# LOC100803376 TOG domain-containing protein in Glycine max

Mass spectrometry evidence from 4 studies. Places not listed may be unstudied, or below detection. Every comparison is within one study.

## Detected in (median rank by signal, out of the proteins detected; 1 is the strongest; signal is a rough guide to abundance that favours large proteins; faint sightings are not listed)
* leaf | rank 2000 of 7200 (1 study)
* seed | rank 1600 of 3500 (1 study)
* alternative protein food | rank 1900 of 4300 (1 study)
* root | rank 2600 of 5500 (1 study)